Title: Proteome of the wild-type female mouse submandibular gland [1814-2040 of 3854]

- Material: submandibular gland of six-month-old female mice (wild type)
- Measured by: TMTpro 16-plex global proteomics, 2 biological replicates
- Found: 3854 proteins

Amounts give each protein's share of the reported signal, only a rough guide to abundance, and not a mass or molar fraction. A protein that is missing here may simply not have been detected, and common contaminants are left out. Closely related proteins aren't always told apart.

- Ptrh2 [Q8R2Y8]: 74 ppm
- Nop58 [Q6DFW4]: 74 ppm
- Gbp2 [Q9Z0E6]: 74 ppm
- Lsm7 [Q9CQQ8]: 74 ppm
- Magohb [Q9CQL1]: 74 ppm
- Tm9sf1 [Q9DBU0]: 74 ppm
- Mybbp1a [Q7TPV4]: 74 ppm
- Ablim1 [Q8K4G5]: 74 ppm
- C1qbp [O35658]: 73 ppm
- Birc6 [O88738]: 73 ppm
- Smap2 [Q7TN29]: 73 ppm
- Vps26b [Q8C0E2]: 73 ppm
- Drg2 [Q9QXB9]: 73 ppm
- Iah1 [Q9DB29]: 73 ppm
- Ap3s1 [Q9DCR2]: 73 ppm
- Vps25 [Q9CQ80]: 73 ppm
- Rabep2 [Q91WG2]: 73 ppm
- Rbbp9 [O88851]: 73 ppm
- Stx12 [Q9ER00]: 73 ppm
- Cfl2 [P45591]: 73 ppm
- Ptprc [P06800]: 73 ppm
- Mpst [Q99J99]: 73 ppm
- Pter [Q60866]: 72 ppm
- Son [Q9QX47]: 72 ppm
- Pafah1b2 [Q61206]: 72 ppm
- Cpsf6 [Q6NVF9]: 72 ppm
- Ddx42 [Q810A7]: 72 ppm
- Rabggta [Q9JHK4]: 72 ppm
- Eef1e1 [Q9D1M4]: 72 ppm
- Wdr37 [Q8CBE3]: 72 ppm
- Zc3hav1 [Q3UPF5]: 72 ppm
- Ig kappa chain V-III region PC 3741/TEPC 111 (P01660): 72 ppm
- Tmem87a [Q8BXN9]: 71 ppm
- Rab5b [P61021]: 71 ppm
- Fry [E9Q8I9]: 71 ppm
- Cmpk2 [Q3U5Q7]: 71 ppm
- Sypl1 [O09117]: 71 ppm
- Vps26a [P40336]: 71 ppm
- Myo18a [Q9JMH9]: 71 ppm
- Mpdu1 [Q9R0Q9]: 71 ppm
- S100a4 [P07091]: 71 ppm
- Klc3 [Q91W40]: 71 ppm
- Sel1l [Q9Z2G6]: 71 ppm
- Mycbp [Q9EQS3]: 71 ppm
- Pip4k2c [Q91XU3]: 70 ppm
- Lztfl1 [Q9JHQ5]: 70 ppm
- Selenoo [Q9DBC0]: 70 ppm
- Spag9 [Q58A65]: 70 ppm
- Fuom [Q8R2K1]: 70 ppm
- Tmem63a [Q91YT8]: 70 ppm
- G3bp1 [P97855]: 70 ppm
- Nsun2 [Q1HFZ0]: 70 ppm
- App [P12023]: 70 ppm
- Nfix [P70257]: 70 ppm
- Itga3 [Q62470]: 70 ppm
- Mlph [Q91V27]: 69 ppm
- Gls [D3Z7P3]: 69 ppm
- Trnt1 [Q8K1J6]: 69 ppm
- Prpf6 [Q91YR7]: 69 ppm
- Isca2 [Q9DCB8]: 69 ppm
- Snrpb2 [Q9CQI7]: 69 ppm
- Slc9a1 [Q61165]: 69 ppm
- Ago2 [Q8CJG0]: 69 ppm
- Ppp2r2a [Q6P1F6]: 68 ppm
- Rp2 [Q9EPK2]: 68 ppm
- Tbca [P48428]: 68 ppm
- Gnpnat1 [Q9JK38]: 68 ppm
- Arglu1 [Q3UL36]: 68 ppm
- Apip [Q9WVQ5]: 68 ppm
- Bola2 [Q8BGS2]: 68 ppm
- Nudcd1 [Q6PIP5]: 68 ppm
- Faf2 [Q3TDN2]: 68 ppm
- Phospho1 [Q8R2H9]: 68 ppm
- Agfg2 [Q80WC7]: 68 ppm
- Apoc1 [P34928]: 68 ppm
- Glrx5 [Q80Y14]: 68 ppm
- Uaca [Q8CGB3]: 68 ppm
- Prpf31 [Q8CCF0]: 68 ppm
- Timm8b [P62077]: 67 ppm
- Rhot1 [Q8BG51]: 67 ppm
- Abhd16a [Q9Z1Q2]: 67 ppm
- Lsm2 [O35900]: 67 ppm
- Flot1 [O08917]: 67 ppm
- Snap23 [O09044]: 67 ppm
- Slirp [Q9D8T7]: 67 ppm
- Chchd2 [Q9D1L0]: 67 ppm
- Pdcd10 [Q8VE70]: 67 ppm
- Hebp1 [Q9R257]: 67 ppm
- Gphn [Q8BUV3]: 67 ppm
- Shtn1 [Q8K2Q9]: 67 ppm
- Plaa [P27612]: 66 ppm
- Pcbd2 [Q9CZL5]: 66 ppm
- Cox17 [P56394]: 66 ppm
- Enpp3 [Q6DYE8]: 66 ppm
- Tapbpl [Q8VD31]: 66 ppm
- Ig alpha chain C region (P01878): 66 ppm
- Cryz [P47199]: 66 ppm
- Nfs1 [Q9Z1J3]: 66 ppm
- Uqcr10 [Q8R1I1]: 66 ppm
- Dhrs1 [Q99L04]: 66 ppm
- Pkp4 [Q68FH0]: 66 ppm
- Pdk2 [Q9JK42]: 66 ppm
- Ctsh [P49935]: 66 ppm
- Gns [Q8BFR4]: 66 ppm
- Cog6 [Q8R3I3]: 66 ppm
- Ctps2 [P70303]: 66 ppm
- Ppm1g [Q61074]: 65 ppm
- Pacsin3 [Q99JB8]: 65 ppm
- Tes [P47226]: 65 ppm
- Apoa2 [P09813]: 65 ppm
- Dnaja3 [Q99M87]: 65 ppm
- Pfdn1 [Q9CWM4]: 65 ppm
- Picalm [Q7M6Y3]: 65 ppm
- Ufd1 [P70362]: 65 ppm
- Czib [Q8BHG2]: 65 ppm
- Golim4 [Q8BXA1]: 65 ppm
- Gdpd1 [Q9CRY7]: 65 ppm
- Sdc4 [O35988]: 65 ppm
- Slc27a1 [Q60714]: 65 ppm
- Tmem165 [P52875]: 65 ppm
- Dglucy [Q8BH86]: 64 ppm
- Camsap3 [Q80VC9]: 64 ppm
- Pgghg [Q8BP56]: 64 ppm
- Rock2 [P70336]: 64 ppm
- Mix23 [Q8R3Q6]: 64 ppm
- Rai14 [Q9EP71]: 64 ppm
- Snca [O55042]: 64 ppm
- Lsp1 [P19973]: 64 ppm
- As3mt [Q91WU5]: 64 ppm
- Ythdf3 [Q8BYK6]: 64 ppm
- Slc16a7 [O70451]: 64 ppm
- Nup155 [Q99P88]: 64 ppm
- Galns [Q571E4]: 63 ppm
- Prkaa2 [Q8BRK8]: 63 ppm
- Myl1 [P05977]: 63 ppm
- Syne2 [Q6ZWQ0]: 63 ppm
- Nck2 [O55033]: 63 ppm
- Tomm40 [Q9QYA2]: 62 ppm
- Cnbp [P53996]: 62 ppm
- Psmd7 [P26516]: 62 ppm
- Pnpo [Q91XF0]: 62 ppm
- Impdh1 [P50096]: 62 ppm
- Csnk2a1 [Q60737]: 62 ppm
- Cdc5l [Q6A068]: 62 ppm
- Gfm1 [Q8K0D5]: 62 ppm
- Capns1 [O88456]: 62 ppm
- Cul2 [Q9D4H8]: 62 ppm
- Phf5a [P83870]: 62 ppm
- Agk [Q9ESW4]: 61 ppm
- Unc13b [Q9Z1N9]: 61 ppm
- Akr1e2 [Q9DCT1]: 61 ppm
- Slc25a13 [Q9QXX4]: 61 ppm
- Gopc [Q8BH60]: 61 ppm
- Mlycd [Q99J39]: 61 ppm
- Gpt [Q8QZR5]: 61 ppm
- Sart3 [Q9JLI8]: 61 ppm
- Fam98b [Q80VD1]: 61 ppm
- Nfu1 [Q9QZ23]: 61 ppm
- Rae1 [Q8C570]: 61 ppm
- Sh2d4a [Q9D7V1]: 61 ppm
- Hnrnpdl [Q9Z130]: 61 ppm
- Rhpn2 [Q8BWR8]: 61 ppm
- Glrx [Q9QUH0]: 61 ppm
- Scfd2 [Q8BTY8]: 61 ppm
- Hspa13 [Q8BM72]: 61 ppm
- Cpne1 [Q8C166]: 61 ppm
- Gstt1 [Q64471]: 60 ppm
- Synm [Q70IV5]: 60 ppm
- Bag5 [Q8CI32]: 60 ppm
- Gna13 [P27601]: 60 ppm
- Atg7 [Q9D906]: 60 ppm
- Abcf2 [Q99LE6]: 60 ppm
- Grb2 [Q60631]: 60 ppm
- Tmx2 [Q9D710]: 60 ppm
- Smtn [Q921U8]: 60 ppm
- H2-K1 [P01901]: 59 ppm
- Hook2 [Q7TMK6]: 59 ppm
- Lipe [P54310]: 59 ppm
- Ttll12 [Q3UDE2]: 59 ppm
- Gaa [P70699]: 59 ppm
- Igbp1 [Q61249]: 59 ppm
- Scd3 [Q99PL7]: 59 ppm
- Atp6v1d [P57746]: 59 ppm
- Synj2bp [Q9D6K5]: 59 ppm
- Hsdl2 [Q2TPA8]: 59 ppm
- Kgd4 [Q9CQX8]: 59 ppm
- Selenom [Q8VHC3]: 59 ppm
- Fam20b [Q8VCS3]: 59 ppm
- Susd2 [Q9DBX3]: 59 ppm
- Slk [O54988]: 59 ppm
- Tesc [Q9JKL5]: 59 ppm
- Ap2s1 [P62743]: 59 ppm
- Spta1 [P08032]: 59 ppm
- Mat2b [Q99LB6]: 59 ppm
- Mri1 [Q9CQT1]: 58 ppm
- Tmco1 [Q921L3]: 58 ppm
- Abcf3 [Q8K268]: 58 ppm
- Gnai3 [Q9DC51]: 58 ppm
- Myl9 [Q9CQ19]: 58 ppm
- Naa50 [Q6PGB6]: 58 ppm
- Metap1 [Q8BP48]: 58 ppm
- Ilvbl [Q8BU33]: 58 ppm
- Thy1 [P01831]: 58 ppm
- Mavs [Q8VCF0]: 57 ppm
- Ociad1 [Q9CRD0]: 57 ppm
- Adprh [P54923]: 57 ppm
- Pex19 [Q8VCI5]: 57 ppm
- Yipf4 [Q8C407]: 57 ppm
- Prpsap2 [Q8R574]: 57 ppm
- Cd47 [Q61735]: 57 ppm
- Ehhadh [Q9DBM2]: 57 ppm
- Ppm1l [Q8BHN0]: 57 ppm
- Lpcat3 [Q91V01]: 57 ppm
- Bcam [Q9R069]: 57 ppm
- Irf2bpl [Q8K3X4]: 57 ppm
- Qsox2 [Q3TMX7]: 56 ppm
- Coq6 [Q8R1S0]: 56 ppm
- Itpr1 [P11881]: 56 ppm
- Rab17 [P35292]: 56 ppm
- Smap [Q9R0P4]: 56 ppm
- Cul1 [Q9WTX6]: 56 ppm
- Chchd4 [Q8VEA4]: 56 ppm
- Cog2 [Q921L5]: 56 ppm
- Dnajc8 [Q6NZB0]: 56 ppm
- Cadps2 [Q8BYR5]: 56 ppm
- Eif2b2 [Q99LD9]: 56 ppm
- Dazap1 [Q9JII5]: 56 ppm